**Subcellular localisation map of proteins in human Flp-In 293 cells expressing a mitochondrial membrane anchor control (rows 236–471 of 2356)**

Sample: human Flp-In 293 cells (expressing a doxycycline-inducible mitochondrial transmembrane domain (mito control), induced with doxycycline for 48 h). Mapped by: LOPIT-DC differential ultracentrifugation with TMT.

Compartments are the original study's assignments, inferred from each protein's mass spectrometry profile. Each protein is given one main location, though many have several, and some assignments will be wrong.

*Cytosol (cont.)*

| gene name | protein | note |
| --- | --- | --- |
| MINDY3 | Ubiquitin carboxyl-terminal hydrolase MINDY-3 | annotated in UniProt as nucleus |
| MIS18A | Protein Mis18-alpha | annotated in UniProt as nucleus and chromosome |
| MMS19 | MMS19 nucleotide excision repair protein homolog |  |
| MPI | Mannose-6-phosphate isomerase |  |
| MRI1 | Methylthioribose-1-phosphate isomerase |  |
| MTAP | S-methyl-5'-thioadenosine phosphorylase |  |
| MTPN | Myotrophin |  |
| MTR | Methionine synthase |  |
| MYG1 | MYG1 exonuclease | annotated in UniProt as nucleus and nucleoplasm |
| NAE1 | NEDD8-activating enzyme E1 regulatory subunit | annotated in UniProt as cell membrane |
| NANS | N-acetylneuraminate-9-phosphate synthase |  |
| NARS1 | Asparagine--tRNA ligase, cytoplasmic |  |
| NDRG3 | Protein NDRG3 |  |
| NEK9 | Serine/threonine-protein kinase Nek9 |  |
| NHLRC2 | NHL repeat-containing protein 2 |  |
| NME2 | Nucleoside diphosphate kinase B |  |
| NPEPPS | Puromycin-sensitive aminopeptidase |  |
| NRDC | Nardilysin | annotated in UniProt as mitochondrion and cell projection |
| NT5C3B | 7-methylguanosine phosphate-specific 5'-nucleotidase |  |
| NT5DC1 | 5'-nucleotidase domain-containing protein 1 |  |
| NTMT1 | N-terminal Xaa-Pro-Lys N-methyltransferase 1 | annotated in UniProt as nucleus |
| NUB1 | NEDD8 ultimate buster 1 | annotated in UniProt as nucleus |
| NUBP1 | Cytosolic Fe-S cluster assembly factor NUBP1 |  |
| NUBP2 | Cytosolic Fe-S cluster assembly factor NUBP2 |  |
| NUCKS1 | Nuclear ubiquitous casein and cyclin-dependent kinase substrate 1 | annotated in UniProt as nucleus and chromosome |
| NUDCD2 | NudC domain-containing protein 2 |  |
| NUDCD3 | NudC domain-containing protein 3 |  |
| NUDT1 | Oxidized purine nucleoside triphosphate hydrolase |  |
| NUDT2 | Bis(5'-nucleosyl)-tetraphosphatase [asymmetrical] |  |
| NUDT3 | Diphosphoinositol polyphosphate phosphohydrolase 1 |  |
| NUDT4 | Diphosphoinositol polyphosphate phosphohydrolase 2 |  |
| NUDT5 | ADP-sugar pyrophosphatase | annotated in UniProt as nucleus |
| NXN | Nucleoredoxin |  |
| OGA | Protein O-GlcNAcase |  |
| OGFR | Opioid growth factor receptor |  |
| OLA1 | Obg-like ATPase 1 |  |
| OPTN | Optineurin |  |
| OSGEP | tRNA N6-adenosine threonylcarbamoyltransferase |  |
| OTUB1 | Ubiquitin thioesterase OTUB1 |  |
| OTULIN | Ubiquitin thioesterase otulin |  |
| PAFAH1B2 | Platelet-activating factor acetylhydrolase IB subunit alpha2 |  |
| PAFAH1B3 | Platelet-activating factor acetylhydrolase IB subunit alpha1 |  |
| PANK2 | Pantothenate kinase 2, mitochondrial |  |
| PANK4 | 4'-phosphopantetheine phosphatase |  |
| PAPSS1 | Bifunctional 3'-phosphoadenosine 5'-phosphosulfate synthase 1 |  |
| PARK7 | Parkinson disease protein 7 |  |
| PBK | Lymphokine-activated killer T-cell-originated protein kinase |  |
| PCBD1 | Pterin-4-alpha-carbinolamine dehydratase |  |
| PCYT2 | Ethanolamine-phosphate cytidylyltransferase |  |
| PDCD6 | Programmed cell death protein 6 |  |
| PDXDC1 | Pyridoxal-dependent decarboxylase domain-containing protein 1 |  |
| PDXK | Pyridoxal kinase |  |
| PDXP | Chronophin |  |
| PEBP1 | Phosphatidylethanolamine-binding protein 1 |  |
| PEPD | Xaa-Pro dipeptidase |  |
| PFAS | Phosphoribosylformylglycinamidine synthase |  |
| PFDN1 | Prefoldin subunit 1 |  |
| PFDN4 | Prefoldin subunit 4 |  |
| PFDN5 | Prefoldin subunit 5 |  |
| PFN2 | Profilin-2 |  |
| PGK1 | Phosphoglycerate kinase 1 |  |
| PGLS | 6-phosphogluconolactonase |  |
| PGM1 | Phosphoglucomutase-1 |  |
| PGM2 | Phosphopentomutase |  |
| PGM2L1 | Glucose 1,6-bisphosphate synthase |  |
| PGM3 | Phosphoacetylglucosamine mutase |  |
| PGP | Glycerol-3-phosphate phosphatase |  |
| PHPT1 | 14 kDa phosphohistidine phosphatase |  |
| PITPNA | Phosphatidylinositol transfer protein alpha isoform |  |
| PITPNB | Phosphatidylinositol transfer protein beta isoform | annotated in UniProt as Golgi and endoplasmic reticulum |
| PLIN3 | Perilipin-3 |  |
| PLPBP | Pyridoxal phosphate homeostasis protein |  |
| PM20D2 | Xaa-Arg dipeptidase |  |
| PML | Protein PML |  |
| PMVK | Phosphomevalonate kinase |  |
| PNMA2 | Paraneoplastic antigen Ma2 | annotated in UniProt as nucleus and nucleolus |
| PNP | Purine nucleoside phosphorylase |  |
| POLA2 | DNA polymerase alpha subunit B | annotated in UniProt as nucleus |
| POMP | Proteasome maturation protein |  |
| PPAT | Amidophosphoribosyltransferase |  |
| PPCS | Phosphopantothenate--cysteine ligase |  |
| PPID | Peptidyl-prolyl cis-trans isomerase D |  |
| PPM1E | Protein phosphatase 1E |  |
| PPM1G | Protein phosphatase 1G |  |
| PPME1 | Protein phosphatase methylesterase 1 |  |
| PPP1R2 | Protein phosphatase inhibitor 2 |  |
| PPP1R7 | Protein phosphatase 1 regulatory subunit 7 | annotated in UniProt as nucleus |
| PPP2R5D | Serine/threonine-protein phosphatase 2A 56 kDa regulatory subunit delta isoform |  |
| PPP4C | Serine/threonine-protein phosphatase 4 catalytic subunit |  |
| PPP4R1 | Serine/threonine-protein phosphatase 4 regulatory subunit 1 |  |
| PPP4R2 | Serine/threonine-protein phosphatase 4 regulatory subunit 2 |  |
| PPP5C | Serine/threonine-protein phosphatase 5 |  |
| PPP6C | Serine/threonine-protein phosphatase 6 catalytic subunit |  |
| PPP6R1 | Serine/threonine-protein phosphatase 6 regulatory subunit 1 |  |
| PPP6R3 | Serine/threonine-protein phosphatase 6 regulatory subunit 3 |  |
| PREP | Prolyl endopeptidase |  |
| PRKCA | Protein kinase C alpha type |  |
| PRKG1 | cGMP-dependent protein kinase 1 |  |
| PRMT7 | Protein arginine N-methyltransferase 7 |  |
| PRUNE1 | Exopolyphosphatase PRUNE1 |  |
| PSAT1 | Phosphoserine aminotransferase |  |
| PSMD10 | 26S proteasome non-ATPase regulatory subunit 10 |  |
| PSMF1 | Proteasome inhibitor PI31 subunit |  |
| PSPH | Phosphoserine phosphatase |  |
| PTGES3 | Prostaglandin E synthase 3 |  |
| PTMA | Prothymosin alpha | annotated in UniProt as nucleus |
| PTMS | Parathymosin |  |
| PTPA | Serine/threonine-protein phosphatase 2A activator |  |
| PUS7 | Pseudouridylate synthase 7 homolog | annotated in UniProt as nucleus |
| QNG1 | Queuosine 5'-phosphate N-glycosylase/hydrolase |  |
| QPRT | Nicotinate-nucleotide pyrophosphorylase [carboxylating] |  |
| RABEP1 | Rab GTPase-binding effector protein 1 |  |
| RABEP2 | Rab GTPase-binding effector protein 2 |  |
| RABEPK | Rab9 effector protein with kelch motifs |  |
| RABGAP1 | Rab GTPase-activating protein 1 |  |
| RABGAP1L | Rab GTPase-activating protein 1-like, isoform 10 |  |
| RABGEF1 | Rab5 GDP/GTP exchange factor |  |
| RABGGTA | Geranylgeranyl transferase type-2 subunit alpha |  |
| RAD23A | UV excision repair protein RAD23 homolog A | annotated in UniProt as nucleus |
| RANBP3 | Ran-binding protein 3 |  |
| RAP1GDS1 | Rap1 GTPase-GDP dissociation stimulator 1 |  |
| RBBP9 | Serine hydrolase RBBP9 |  |
| RCCD1 | RCC1 domain-containing protein 1 | annotated in UniProt as chromosome |
| RELA | Transcription factor p65 |  |
| RELCH | RAB11-binding protein RELCH | annotated in UniProt as recycling endosome and Golgi |
| RIMOC1 | RAB7A-interacting MON1-CCZ1 complex subunit 1 |  |
| RNF14 | E3 ubiquitin-protein ligase RNF14 |  |
| RNH1 | Ribonuclease inhibitor |  |
| RNPEP | Aminopeptidase B | annotated in UniProt as secreted |
| RO60 | RNA-binding protein RO60 |  |
| RRM2 | Ribonucleoside-diphosphate reductase subunit M2 |  |
| RTF1 | RNA polymerase-associated protein RTF1 homolog | annotated in UniProt as nucleus and nucleoplasm |
| S100A11 | Protein S100-A11 |  |
| S100A13 | Protein S100-A13 |  |
| SAAL1 | Protein SAAL1 | annotated in UniProt as nucleus |
| SAE1 | SUMO-activating enzyme subunit 1 | annotated in UniProt as nucleus |
| SARS1 | Serine--tRNA ligase, cytoplasmic |  |
| SCIN | Scinderin |  |
| SCRN1 | Secernin-1 |  |
| SCRN3 | Secernin-3 |  |
| SELENBP1 | Methanethiol oxidase |  |
| SERPINB1 | Leukocyte elastase inhibitor |  |
| SERPINB6 | Serpin B6 |  |
| SGTA | Small glutamine-rich tetratricopeptide repeat-containing protein alpha |  |
| SGTB | Small glutamine-rich tetratricopeptide repeat-containing protein beta |  |
| SH3BGRL | Adapter SH3BGRL |  |
| SH3BGRL3 | SH3 domain-binding glutamic acid-rich-like protein 3 |  |
| SH3GL1 | Endophilin-A2 |  |
| SHCBP1 | SHC SH2 domain-binding protein 1 |  |
| SHTN1 | Shootin-1 |  |
| SIRT1 | NAD-dependent protein deacetylase sirtuin-1 |  |
| SMAP | Small acidic protein |  |
| SMS | Spermine synthase |  |
| SMYD5 | Protein-lysine N-trimethyltransferase SMYD5 |  |
| SOD1 | Superoxide dismutase [Cu-Zn] |  |
| SPAG9 | C-Jun-amino-terminal kinase-interacting protein 4 |  |
| SRI | Sorcin |  |
| SRM | Spermidine synthase |  |
| SSNA1 | Microtubule nucleation factor SSNA1 |  |
| SSU72 | RNA polymerase II subunit A C-terminal domain phosphatase SSU72 |  |
| SUGT1 | Protein SGT1 homolog |  |
| SULT1A1 | Sulfotransferase 1A1 |  |
| SYAP1 | Synapse-associated protein 1 |  |
| TALDO1 | Transaldolase |  |
| TBC1D13 | TBC1 domain family member 13 |  |
| TBC1D15 | TBC1 domain family member 15 |  |
| TBC1D9B | TBC1 domain family member 9B | annotated in UniProt as membrane |
| TBCA | Tubulin-specific chaperone A |  |
| TBCB | Tubulin-folding cofactor B |  |
| TBCD | Tubulin-specific chaperone D |  |
| TBCE | Tubulin-specific chaperone E |  |
| TFG | Protein TFG | annotated in UniProt as endoplasmic reticulum |
| THOP1 | Thimet oligopeptidase |  |
| THUMPD1 | THUMP domain-containing protein 1 |  |
| THUMPD3 | tRNA (guanine(6)-N(2))-methyltransferase THUMP3 |  |
| TIGAR | Fructose-2,6-bisphosphatase TIGAR |  |
| TIPRL | TIP41-like protein |  |
| TKFC | Triokinase/FMN cyclase |  |
| TMSB10 | Thymosin beta-10 |  |
| TNPO2 | Transportin-2 |  |
| TNPO3 | Transportin-3 |  |
| TPD52 | Tumor protein D52 |  |
| TRIP13 | Pachytene checkpoint protein 2 homolog |  |
| TRMT1 | tRNA (guanine(26)-N(2))-dimethyltransferase |  |
| TRMT13 | tRNA:m(4)X modification enzyme TRM13 homolog |  |
| TRMT6 | tRNA (adenine(58)-N(1))-methyltransferase non-catalytic subunit TRM6 | annotated in UniProt as nucleus |
| TSC22D3 | TSC22 domain family protein 3 |  |
| TSEN2 | tRNA-splicing endonuclease subunit Sen2 | annotated in UniProt as nucleus and nucleolus |
| TSR2 | Pre-rRNA-processing protein TSR2 homolog |  |
| TTC1 | Tetratricopeptide repeat protein 1 |  |
| TTC27 | Tetratricopeptide repeat protein 27 |  |
| TTC4 | Tetratricopeptide repeat protein 4 |  |
| TTLL12 | Tubulin--tyrosine ligase-like protein 12 |  |
| TUBA8 | Tubulin alpha-8 chain |  |
| TUBB8 | Tubulin beta-8 chain |  |
| TXNDC17 | Thioredoxin domain-containing protein 17 |  |
| TXNRD1 | Thioredoxin reductase 1, cytoplasmic |  |
| UAP1 | UDP-N-acetylhexosamine pyrophosphorylase |  |
| UAP1L1 | UDP-N-acetylhexosamine pyrophosphorylase-like protein 1 |  |
| UBA2 | SUMO-activating enzyme subunit 2 |  |
| UBA3 | NEDD8-activating enzyme E1 catalytic subunit |  |
| UBA6 | Ubiquitin-like modifier-activating enzyme 6 |  |
| UBAC1 | Ubiquitin-associated domain-containing protein 1 |  |
| UBE2C | Ubiquitin-conjugating enzyme E2 C |  |
| UBE2G1 | Ubiquitin-conjugating enzyme E2 G1 |  |
| UBE2K | Ubiquitin-conjugating enzyme E2 K |  |
| UBE2L3 | Ubiquitin-conjugating enzyme E2 L3 |  |
| UBE2M | NEDD8-conjugating enzyme Ubc12 |  |
| UBE2O | (E3-independent) E2 ubiquitin-conjugating enzyme |  |
| UBE2Q1 | Ubiquitin-conjugating enzyme E2 Q1 |  |
| UBE2Z | Ubiquitin-conjugating enzyme E2 Z |  |
| UBR7 | Putative E3 ubiquitin-protein ligase UBR7 |  |
| UBXN7 | UBX domain-containing protein 7 | annotated in UniProt as nucleus |
| UCHL3 | Ubiquitin carboxyl-terminal hydrolase isozyme L3 |  |
| UCK2 | Uridine-cytidine kinase 2 |  |
| UROD | Uroporphyrinogen decarboxylase |  |
| USP11 | Ubiquitin carboxyl-terminal hydrolase 11 |  |
| USP13 | Ubiquitin carboxyl-terminal hydrolase 13 |  |
| USP15 | Ubiquitin carboxyl-terminal hydrolase 15 |  |
| USP47 | Ubiquitin carboxyl-terminal hydrolase 47 |  |
| USP5 | Ubiquitin carboxyl-terminal hydrolase 5 |  |
| VBP1 | Prefoldin subunit 3 |  |
| VTA1 | Vacuolar protein sorting-associated protein VTA1 homolog |  |
| WBP2 | WW domain-binding protein 2 |  |
| WDR4 | tRNA (guanine-N(7)-)-methyltransferase non-catalytic subunit WDR4 | annotated in UniProt as nucleus and chromosome |
| WDR44 | WD repeat-containing protein 44 |  |
| WDR73 | Integrator complex assembly factor WDR73 |  |
| WRNIP1 | ATPase WRNIP1 |  |
| XIAP | E3 ubiquitin-protein ligase XIAP |  |
| XPNPEP1 | Xaa-Pro aminopeptidase 1 |  |
| XPO7 | Exportin-7 |  |
| XPOT | Exportin-T |  |
| ZC3HC1 | Zinc finger C3HC-type protein 1 | annotated in UniProt as nucleus |
| ZFYVE16 | Zinc finger FYVE domain-containing protein 16 |  |
| ZNF428 | Zinc finger protein 428 |  |
| ZPR1 | Zinc finger protein ZPR1 |  |